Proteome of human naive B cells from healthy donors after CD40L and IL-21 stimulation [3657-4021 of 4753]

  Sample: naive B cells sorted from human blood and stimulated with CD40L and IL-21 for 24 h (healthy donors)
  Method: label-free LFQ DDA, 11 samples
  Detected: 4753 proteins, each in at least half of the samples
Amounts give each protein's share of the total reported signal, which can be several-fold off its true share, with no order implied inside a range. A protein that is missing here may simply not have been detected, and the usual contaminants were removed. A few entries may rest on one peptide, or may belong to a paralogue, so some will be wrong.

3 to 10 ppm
  AAR2, Protein AAR2 homolog [Q9Y312]
  ABHD16B, ABHD16B [Q9H3Z7]
  ACTR5, Actin-related protein 5 [Q9H9F9]
  ACYP1, Acylphosphatase-1 [P07311]
  ADAMTSL4, ADAMTS-like protein 4 [Q6UY14]
  AGPAT3, 1-acyl-sn-glycerol-3-phosphate acyltransferase gamma [Q9NRZ7]
  AKNA, Microtubule organization protein AKNA [Q7Z591]
  AKR1C3/AKR1C1/AKR1C4, Aldo-keto reductase family 1 member C3 [P42330]
  ALCAM, CD166 antigen [Q13740]
  ALG1, Chitobiosyldiphosphodolichol beta-mannosyltransferase [Q9BT22]
  ALG2, Alpha-1,3/1,6-mannosyltransferase ALG2 [Q9H553]
  ALG5, Dolichyl-phosphate beta-glucosyltransferase [Q9Y673]
  ALKBH5, RNA demethylase ALKBH5 [Q6P6C2]
  AP5Z1, AP-5 complex subunit zeta-1 [O43299]
  ARL2, ADP-ribosylation factor-like protein 2 [P36404]
  ARMC10, Armadillo repeat-containing protein 10 [Q8N2F6]
  ASCC2, Activating signal cointegrator 1 complex subunit 2 [Q9H1I8]
  ASNSD1, Asparagine synthetase domain-containing protein 1 [Q9NWL6]
  ATF2, Cyclic AMP-dependent transcription factor ATF-2 [P15336]
  ATG4B, Cysteine protease ATG4B [Q9Y4P1]
  AUP1, Lipid droplet-regulating VLDL assembly factor AUP1 [Q9Y679]
  AZGP1, Zinc-alpha-2-glycoprotein [P25311]
  BACH2, Transcription regulator protein BACH2 [Q9BYV9]
  BAG5, BAG family molecular chaperone regulator 5 [Q9UL15]
  BAZ2A, Bromodomain adjacent to zinc finger domain protein 2A [Q9UIF9]
  BCAP29, B-cell receptor-associated protein 29 [Q9UHQ4]
  BCL2L1, Bcl-2-like protein 1 [Q07817]
  BDH2/SLC9B2, Dehydrogenase/reductase SDR family member 6 [Q9BUT1]
  BMP2K, BMP-2-inducible protein kinase [Q9NSY1]
  BNIP1, Vesicle transport protein SEC20 [Q12981]
  BPHL, Serine hydrolase BPHL [Q86WA6]
  BRD3, Bromodomain-containing protein 3 [Q15059]
  C11orf73 [582]
  C16orf13 [596]
  C17orf49 [602]
  C19orf66 [613]
  CALD1, Caldesmon [Q05682]
  CAPN7, Calpain-7 [Q9Y6W3]
  CASP8, Caspase-8 [Q14790]
  CC2D1B, Coiled-coil and C2 domain-containing protein 1B [Q5T0F9]
  CCDC132 [730]
  CCDC43, Coiled-coil domain-containing protein 43 [Q96MW1]
  CCDC51, Mitochondrial potassium channel [Q96ER9]
  CCDC53 [740]
  CCDC82, Coiled-coil domain-containing protein 82 [Q8N4S0]
  CCDC94 [754]
  CDC123, Translation initiation factor eIF2 assembly protein [O75794]
  CDC23, Cell division cycle protein 23 homolog [Q9UJX2]
  CDC42SE2, CDC42 small effector protein 2 [Q9NRR3]
  CDK12, Cyclin-dependent kinase 12 [Q9NYV4]
  CENPV, Centromere protein V [Q7Z7K6]
  CHMP5, Charged multivesicular body protein 5 [Q9NZZ3]
  CIB1, Calcium and integrin-binding protein 1 [Q99828]
  CKB, Creatine kinase B-type [P12277]
  CLASP1, CLIP-associating protein 1 [Q7Z460]
  CMC4, Cx9C motif-containing protein 4 [P56277]
  CNN3, Calponin-3 [Q15417]
  CNOT10, CCR4-NOT transcription complex subunit 10 [Q9H9A5]
  CNOT11, CCR4-NOT transcription complex subunit 11 [Q9UKZ1]
  COA5, Cytochrome c oxidase assembly factor 5 [Q86WW8]
  COL11A1, Collagen alpha-1(XI) chain [P12107]
  COMMD1, COMM domain-containing protein 1 [Q8N668]
  COMMD10, COMM domain-containing protein 10 [Q9Y6G5]
  CREBBP, CREB-binding protein [Q92793]
  CXorf38, Uncharacterized protein CXorf38 [Q8TB03]
  CXorf56 [1196]
  DAP, Death-associated protein 1 [P51397]
  DCTN5, Dynactin subunit 5 [Q9BTE1]
  DCTN6, Dynactin subunit 6 [O00399]
  DDX31, ATP-dependent DNA helicase DDX31 [Q9H8H2]
  DHX33, ATP-dependent RNA helicase DHX33 [Q9H6R0]
  DLG1, Disks large homolog 1 [Q12959]
  DNAJC17, DnaJ homolog subfamily C member 17 [Q9NVM6]
  DNAJC19, Mitochondrial import inner membrane translocase subunit TIM14 [Q96DA6]
  DNAJC5, DnaJ homolog subfamily C member 5 [Q9H3Z4]
  DNMBP, Dynamin-binding protein [Q6XZF7]
  DOK1, Docking protein 1 [Q99704]
  DSCR3 [1431]
  DSG4, Desmoglein-4 [Q86SJ6]
  DUSP22, Dual specificity protein phosphatase 22 [Q9NRW4]
  DYNLL1, Dynein light chain 1, cytoplasmic [P63167]
  ECM1, Extracellular matrix protein 1 [Q16610]
  EFR3A, Protein EFR3 homolog A [Q14156]
  EHMT2, Histone-lysine N-methyltransferase EHMT2 [Q96KQ7]
  EIF4EBP2, Eukaryotic translation initiation factor 4E-binding protein 2 [Q13542]
  ELMOD2, ELMO domain-containing protein 2 [Q8IZ81]
  EMC2, ER membrane protein complex subunit 2 [Q15006]
  ENPP4, Bis(5'-adenosyl)-triphosphatase ENPP4 [Q9Y6X5]
  EPN1, Epsin-1 [Q9Y6I3]
  ETNK1, Ethanolamine kinase 1 [Q9HBU6]
  EXOC5, Exocyst complex component 5 [O00471]
  FAHD2A/FAHD2B, Oxaloacetate tautomerase FAHD2A, mitochondrial [Q96GK7]
  FAM103A1 [1694]
  FAM160B1 [1705]
  FAM96B [1736]
  FAS, Tumor necrosis factor receptor superfamily member 6 [P25445]
  FRYL, Protein furry homolog-like [O94915]
  FXR2, RNA-binding protein FXR2 [P51116]
  GADD45GIP1, Large ribosomal subunit protein mL64 [Q8TAE8]
  GATM, Glycine amidinotransferase, mitochondrial [P50440]
  GCLC, Glutamate--cysteine ligase catalytic subunit [P48506]
  GEMIN4, Gem-associated protein 4 [P57678]
  GGH, Gamma-glutamyl hydrolase [Q92820]
  GID8, Glucose-induced degradation protein 8 homolog [Q9NWU2]
  GNG8, Guanine nucleotide-binding protein G(I)/G(S)/G(O) subunit gamma-8 [Q9UK08]
  GNS, N-acetylglucosamine-6-sulfatase [P15586]
  GOLGA2, Golgin subfamily A member 2 [Q08379]
  GP1BB, Platelet glycoprotein Ib beta chain [P13224]
  GPALPP1, GPALPP motifs-containing protein 1 [Q8IXQ4]
  GRAP2, GRB2-related adapter protein 2 [O75791]
  GSK3B, Glycogen synthase kinase-3 beta [P49841]
  GSTA1/GSTA2, Glutathione S-transferase A1 [P08263]
  GTF2A1, Transcription initiation factor IIA subunit 1 [P52655]
  GTF2E1, General transcription factor IIE subunit 1 [P29083]
  GTF2E2, Transcription initiation factor IIE subunit beta [P29084]
  GTF3C5, General transcription factor 3C polypeptide 5 [Q9Y5Q8]
  GTPBP6, Putative GTP-binding protein 6 [O43824]
  GYS1, Glycogen [starch] synthase, muscle [P13807]
  H1F0 [2114]
  HCK, Tyrosine-protein kinase HCK [P08631]
  HDAC3, Histone deacetylase 3 [O15379]
  HEATR3, HEAT repeat-containing protein 3 [Q7Z4Q2]
  HGH1, Protein HGH1 homolog [Q9BTY7]
  HINT3, Adenosine 5'-monophosphoramidase HINT3 [Q9NQE9]
  HIST1H2BH [2205]
  HMG20A, High mobility group protein 20A [Q9NP66]
  HMGB3, High mobility group protein B3 [O15347]
  HMGN5, High mobility group nucleosome-binding domain-containing protein 5 [P82970]
  HMOX1, Heme oxygenase 1 [P09601]
  HRSP12 [2291]
  HS1BP3, HCLS1-binding protein 3 [Q53T59]
  HSDL1, Inactive hydroxysteroid dehydrogenase-like protein 1 [Q3SXM5]
  IGFBP4, Insulin-like growth factor-binding protein 4 [P22692]
  IGHV3-21, Immunoglobulin heavy variable 3-21 [A0A0B4J1V1]
  IGKV1-8/IGKV1-9, Immunoglobulin kappa variable 1-8 [A0A0C4DH67]
  IGKV2D-28, Immunoglobulin kappa variable 2D-28 [P01615]
  INPP5B, Type II inositol 1,4,5-trisphosphate 5-phosphatase [P32019]
  INTS1, Integrator complex subunit 1 [Q8N201]
  IRF2, Interferon regulatory factor 2 [P14316]
  KLC2, Kinesin light chain 2 [Q9H0B6]
  KLF16, Krueppel-like factor 16 [Q9BXK1]
  KLHL14, Kelch-like protein 14 [Q9P2G3]
  KLHL6, Kelch-like protein 6 [Q8WZ60]
  KMT2D, Histone-lysine N-methyltransferase 2D [O14686]
  LAGE3, EKC/KEOPS complex subunit LAGE3 [Q14657]
  LARS2, Leucine--tRNA ligase, mitochondrial [Q15031]
  LILRB1, Leukocyte immunoglobulin-like receptor subfamily B member 1 [Q8NHL6]
  LRP1, Prolow-density lipoprotein receptor-related protein 1 [Q07954]
  LSM1, U6 snRNA-associated Sm-like protein LSm1 [O15116]
  LSM14B, Protein LSM14 homolog B [Q9BX40]
  LTBP1, Latent-transforming growth factor beta-binding protein 1 [Q14766]
  LTF, Lactotransferrin [P02788]
  LXN, Latexin [Q9BS40]
  MAP3K5, Mitogen-activated protein kinase kinase kinase 5 [Q99683]
  MAPK9/MAPK8/MAPK10, Mitogen-activated protein kinase 9 [P45984]
  MAST3, Microtubule-associated serine/threonine-protein kinase 3 [O60307]
  MBD4, Methyl-CpG-binding domain protein 4 [O95243]
  MCRS1, Microspherule protein 1 [Q96EZ8]
  MCTP2, Multiple C2 and transmembrane domain-containing protein 2 [Q6DN12]
  MDFIC, MyoD family inhibitor domain-containing protein [Q9P1T7]
  MED15, Mediator of RNA polymerase II transcription subunit 15 [Q96RN5]
  MED28, Mediator of RNA polymerase II transcription subunit 28 [Q9H204]
  METTL13, eEF1A lysine and N-terminal methyltransferase [Q8N6R0]
  METTL16, RNA N(6)-adenosine-methyltransferase METTL16 [Q86W50]
  MGA, MAX gene-associated protein [Q8IWI9]
  MIEN1, Migration and invasion enhancer 1 [Q9BRT3]
  MLH1, DNA mismatch repair protein Mlh1 [P40692]
  MMAA, Methylmalonic aciduria type A protein, mitochondrial [Q8IVH4]
  MOSPD2, Motile sperm domain-containing protein 2 [Q8NHP6]
  MPHOSPH8, M-phase phosphoprotein 8 [Q99549]
  MPST, 3-mercaptopyruvate sulfurtransferase [P25325]
  MRPL16, Large ribosomal subunit protein uL16m [Q9NX20]
  MRPL18, Large ribosomal subunit protein uL18m [Q9H0U6]
  MRPL23, Large ribosomal subunit protein uL23m [Q16540]
  MRPL30, Large ribosomal subunit protein uL30m [Q8TCC3]
  MRPL32, Large ribosomal subunit protein bL32m [Q9BYC8]
  MRPL40, Large ribosomal subunit protein mL40 [Q9NQ50]
  MRPL54, Large ribosomal subunit protein mL54 [Q6P161]
  MRPS12, Small ribosomal subunit protein uS12m [O15235]
  MRPS14, Small ribosomal subunit protein uS14m [O60783]
  MRPS16, Small ribosomal subunit protein bS16m [Q9Y3D3]
  MRPS17, Small ribosomal subunit protein uS17m [Q9Y2R5]
  MRPS26, Small ribosomal subunit protein mS26 [Q9BYN8]
  MSRA, Mitochondrial peptide methionine sulfoxide reductase [Q9UJ68]
  MT-CO1, Cytochrome c oxidase subunit 1 [P00395]
  MUC16, Mucin-16 [Q8WXI7]
  MVB12A, Multivesicular body subunit 12A [Q96EY5]
  MYADM, Myeloid-associated differentiation marker [Q96S97]
  MYH10, Myosin-10 [P35580]
  NAA25, N-alpha-acetyltransferase 25, NatB auxiliary subunit [Q14CX7]
  NADSYN1, Glutamine-dependent NAD(+) synthetase [Q6IA69]
  NCAM1, Neural cell adhesion molecule 1 [P13591]
  NDUFA1, NADH dehydrogenase [ubiquinone] 1 alpha subcomplex subunit 1 [O15239]
  NDUFS7, NADH dehydrogenase [ubiquinone] iron-sulfur protein 7, mitochondrial [O75251]
  NFATC1, Nuclear factor of activated T-cells, cytoplasmic 1 [O95644]
  NFYA, Nuclear transcription factor Y subunit alpha [P23511]
  NHLRC2, NHL repeat-containing protein 2 [Q8NBF2]
  NMD3, 60S ribosomal export protein NMD3 [Q96D46]
  NO66 [3405]
  NOL8, Nucleolar protein 8 [Q76FK4]
  NPTN, Neuroplastin [Q9Y639]
  NR2C2, Nuclear receptor subfamily 2 group C member 2 [P49116]
  NTMT1, N-terminal Xaa-Pro-Lys N-methyltransferase 1 [Q9BV86]
  NUDT16L1, Tudor-interacting repair regulator protein [Q9BRJ7]
  NUDT3, Diphosphoinositol polyphosphate phosphohydrolase 1 [O95989]
  NUDT9, ADP-ribose pyrophosphatase, mitochondrial [Q9BW91]
  OAT, Ornithine aminotransferase, mitochondrial [P04181]
  OMA1, Metalloendopeptidase OMA1, mitochondrial [Q96E52]
  OPTN, Optineurin [Q96CV9]
  OXR1, Oxidation resistance protein 1 [Q8N573]
  P4HA1, Prolyl 4-hydroxylase subunit alpha-1 [P13674]
  PARP9, Protein mono-ADP-ribosyltransferase PARP9 [Q8IXQ6]
  PATL1, Protein PAT1 homolog 1 [Q86TB9]
  PAWR, PRKC apoptosis WT1 regulator protein [Q96IZ0]
  PCID2, PCI domain-containing protein 2 [Q5JVF3]
  PDIA5, Protein disulfide-isomerase A5 [Q14554]
  PDPK1/PDPK2P, 3-phosphoinositide-dependent protein kinase 1 [O15530]
  PECR, Peroxisomal trans-2-enoyl-CoA reductase [Q9BY49]
  PHF23, PHD finger protein 23 [Q9BUL5]
  PHF8, Histone lysine demethylase PHF8 [Q9UPP1]
  PHYKPL, 5-phosphohydroxy-L-lysine phospho-lyase [Q8IUZ5]
  PIK3C2A, Phosphatidylinositol 4-phosphate 3-kinase C2 domain-containing subunit alpha [O00443]
  PIKFYVE, 1-phosphatidylinositol 3-phosphate 5-kinase [Q9Y2I7]
  PIP5K1A, Phosphatidylinositol 4-phosphate 5-kinase type-1 alpha [Q99755]
  PKP1, Plakophilin-1 [Q13835]
  PLEKHA1, Pleckstrin homology domain-containing family A member 1 [Q9HB21]
  PLTP, Phospholipid transfer protein [P55058]
  PNISR, Arginine/serine-rich protein PNISR [Q8TF01]
  POGLUT1, Protein O-glucosyltransferase 1 [Q8NBL1]
  POLD1, DNA polymerase delta catalytic subunit [P28340]
  POLE4, DNA polymerase epsilon subunit 4 [Q9NR33]
  POLR1B, DNA-directed RNA polymerase I subunit RPA2 [Q9H9Y6]
  POLR1E, DNA-directed RNA polymerase I subunit RPA49 [Q9GZS1]
  POLR2D, DNA-directed RNA polymerase II subunit RPB4 [O15514]
  POLR2M [3885]
  POLR3A, DNA-directed RNA polymerase III subunit RPC1 [O14802]
  POLR3E, DNA-directed RNA polymerase III subunit RPC5 [Q9NVU0]
  POU2F1, POU domain, class 2, transcription factor 1 [P14859]
  PPOX, Protoporphyrinogen oxidase [P50336]
  PPP6R2, Serine/threonine-protein phosphatase 6 regulatory subunit 2 [O75170]
  PRKRIP1, PRKR-interacting protein 1 [Q9H875]
  PRTN3, Myeloblastin [P24158]
  PSME4, Proteasome activator complex subunit 4 [Q14997]
  QIL1 [4156]
  RAB24, Ras-related protein Rab-24 [Q969Q5]
  RAB39B, Ras-related protein Rab-39B [Q96DA2]
  RABGGTB, Geranylgeranyl transferase type-2 subunit beta [P53611]
  RABL2B/RABL2A, Rab-like protein 2B [Q9UNT1]
  RALB, Ras-related protein Ral-B [P11234]
  RANBP10, Ran-binding protein 10 [Q6VN20]
  RANGRF, Ran guanine nucleotide release factor [Q9HD47]
  RAP2B, Ras-related protein Rap-2b [P61225]
  RAPGEF1, Rap guanine nucleotide exchange factor 1 [Q13905]
  RB1, Retinoblastoma-associated protein [P06400]
  RBCK1, RanBP-type and C3HC4-type zinc finger-containing protein 1 [Q9BYM8]
  RBPJ, Recombining binding protein suppressor of hairless [Q06330]
  RDX, Radixin [P35241]
  RHEB, GTP-binding protein Rheb [Q15382]
  RNF214, RING finger protein 214 [Q8ND24]
  RNGTT, mRNA-capping enzyme [O60942]
  RPL22L1, Ribosomal protein eL22-like [Q6P5R6]
  RPTOR, Regulatory-associated protein of mTOR [Q8N122]
  RPUSD2, Pseudouridylate synthase RPUSD2 [Q8IZ73]
  RSRC2, Arginine/serine-rich coiled-coil protein 2 [Q7L4I2]
  RWDD1, RWD domain-containing protein 1 [Q9H446]
  SAMD9L, Sterile alpha motif domain-containing protein 9-like [Q8IVG5]
  SBNO1, Protein strawberry notch homolog 1 [A3KN83]
  SCAMP1, Secretory carrier-associated membrane protein 1 [O15126]
  SCPEP1, Retinoid-inducible serine carboxypeptidase [Q9HB40]
  SEC61G, Protein transport protein Sec61 subunit gamma [P60059]
  SEL1L, Protein sel-1 homolog 1 [Q9UBV2]
  SETD1A, Histone-lysine N-methyltransferase SETD1A [O15047]
  SETDB1, Histone-lysine N-methyltransferase SETDB1 [Q15047]
  SFXN3, Sideroflexin-3 [Q9BWM7]
  SHC1, SHC-transforming protein 1 [P29353]
  SHKBP1, SH3KBP1-binding protein 1 [Q8TBC3]
  SIKE1, Suppressor of IKBKE 1 [Q9BRV8]
  SIRT2, NAD-dependent protein deacetylase sirtuin-2 [Q8IXJ6]
  SIRT5, NAD-dependent protein deacylase sirtuin-5, mitochondrial [Q9NXA8]
  SKIV2L [4772]
  SLC1A4, Neutral amino acid transporter A [P43007]
  SLC25A22, Mitochondrial glutamate carrier 1 [Q9H936]
  SLC2A3/SLC2A14, Solute carrier family 2, facilitated glucose transporter member 3 [P11169]
  SLC35E1, Solute carrier family 35 member E1 [Q96K37]
  SLC44A2, Choline transporter-like protein 2 [Q8IWA5]
  SMAP1, Stromal membrane-associated protein 1 [Q8IYB5]
  SMIM20, Small integral membrane protein 20 [Q8N5G0]
  SMN1, Survival motor neuron protein [Q16637]
  SNRNP27, U4/U6.U5 small nuclear ribonucleoprotein 27 kDa protein [Q8WVK2]
  SNX15, Sorting nexin-15 [Q9NRS6]
  SP2, Transcription factor Sp2 [Q02086]
  SPTLC1, Serine palmitoyltransferase 1 [O15269]
  SPTLC2, Serine palmitoyltransferase 2 [O15270]
  SRPK2, SRSF protein kinase 2 [P78362]
  STAT2, Signal transducer and activator of transcription 2 [P52630]
  STAT5B, Signal transducer and activator of transcription 5B [P51692]
  STK11IP, Serine/threonine-protein kinase 11-interacting protein [Q8N1F8]
  STUB1, E3 ubiquitin-protein ligase CHIP [Q9UNE7]
  SUZ12, Polycomb protein SUZ12 [Q15022]
  SYNE2, Nesprin-2 [Q8WXH0]
  SYNJ2BP-COX16 [5119]
  TACC1, Transforming acidic coiled-coil-containing protein 1 [O75410]
  TAF5, Transcription initiation factor TFIID subunit 5 [Q15542]
  TAGLN, Transgelin [Q01995]
  TAMM41, Phosphatidate cytidylyltransferase, mitochondrial [Q96BW9]
  TAPBPL, Tapasin-related protein [Q9BX59]
  TATDN3, Deoxyribonuclease TATDN3 [Q17R31]
  TBC1D10B, TBC1 domain family member 10B [Q4KMP7]
  TBC1D13, TBC1 domain family member 13 [Q9NVG8]
  TCEAL3/TCEAL5, Transcription elongation factor A protein-like 3 [Q969E4]
  TCIRG1, V-type proton ATPase 116 kDa subunit a 3 [Q13488]
  TDP1, Tyrosyl-DNA phosphodiesterase 1 [Q9NUW8]
  TERF1, Telomeric repeat-binding factor 1 [P54274]
  TFAP4, Transcription factor AP-4 [Q01664]
  TFB2M, Dimethyladenosine transferase 2, mitochondrial [Q9H5Q4]
  TGFBRAP1, Transforming growth factor-beta receptor-associated protein 1 [Q8WUH2]
  THG1L, Probable tRNA(His) guanylyltransferase [Q9NWX6]
  THUMPD3, tRNA (guanine(6)-N(2))-methyltransferase THUMP3 [Q9BV44]
  TIMM23/TIMM23B, Mitochondrial import inner membrane translocase subunit Tim23 [O14925]
  TIMM8B, Mitochondrial import inner membrane translocase subunit Tim8 B [Q9Y5J9]
  TMED1, Transmembrane emp24 domain-containing protein 1 [Q13445]
  TMEM2 [5332]
  TMEM201, Transmembrane protein 201 [Q5SNT2]
  TMX2, Thioredoxin-related transmembrane protein 2 [Q9Y320]
  TNFRSF13C, Tumor necrosis factor receptor superfamily member 13C [Q96RJ3]
  TNS3, Tensin-3 [Q68CZ2]
  TOR3A, Torsin-3A [Q9H497]
  TPM1, Tropomyosin alpha-1 chain [P09493]
  TRAPPC10, Trafficking protein particle complex subunit 10 [P48553]
  TRAPPC4, Trafficking protein particle complex subunit 4 [Q9Y296]
  TRAPPC5, Trafficking protein particle complex subunit 5 [Q8IUR0]
  TRIAP1, TP53-regulated inhibitor of apoptosis 1 [O43715]
  TRIM65, E3 ubiquitin-protein ligase TRIM65 [Q6PJ69]
  TSPAN13, Tetraspanin-13 [O95857]
  TSR2, Pre-rRNA-processing protein TSR2 homolog [Q969E8]
  TUBGCP3, Gamma-tubulin complex component 3 [Q96CW5]
  TWISTNB [5556]
  TXNIP, Thioredoxin-interacting protein [Q9H3M7]
  TXNL4A, Thioredoxin-like protein 4A [P83876]
  UBE2A, Ubiquitin-conjugating enzyme E2 A [P49459]
  UBE2H, Ubiquitin-conjugating enzyme E2 H [P62256]
  UBFD1, Ubiquitin domain-containing protein UBFD1 [O14562]
  UBP1, Upstream-binding protein 1 [Q9NZI7]
  UBR7, Putative E3 ubiquitin-protein ligase UBR7 [Q8N806]
  UCK2, Uridine-cytidine kinase 2 [Q9BZX2]
  UQCC2, Ubiquinol-cytochrome c reductase complex assembly factor 2 [Q9BRT2]
  USP19, Ubiquitin carboxyl-terminal hydrolase 19 [O94966]
  VKORC1, Vitamin K epoxide reductase complex subunit 1 [Q9BQB6]
  VNN1, Pantetheinase [O95497]
  VPS33B, Vacuolar protein sorting-associated protein 33B [Q9H267]
  VPS37A, Vacuolar protein sorting-associated protein 37A [Q8NEZ2]
  VPS45, Vacuolar protein sorting-associated protein 45 [Q9NRW7]
  VPS53, Vacuolar protein sorting-associated protein 53 homolog [Q5VIR6]
  VRK2, Serine/threonine-protein kinase VRK2 [Q86Y07]
  VRK3, Serine/threonine-protein kinase VRK3 [Q8IV63]
  WDR55, WD repeat-containing protein 55 [Q9H6Y2]
  WDR92 [5846]
  WHSC1L1 [5850]
  XPO4, Exportin-4 [Q9C0E2]
  XRCC4, DNA repair protein XRCC4 [Q13426]
  YEATS4, YEATS domain-containing protein 4 [O95619]
  ZNF428, Zinc finger protein 428 [Q96B54]
  ZNF574, Zinc finger protein 574 [Q6ZN55]
  ZNRF2, E3 ubiquitin-protein ligase ZNRF2 [Q8NHG8]
  ZZEF1, Zinc finger ZZ-type and EF-hand domain-containing protein 1 [O43149]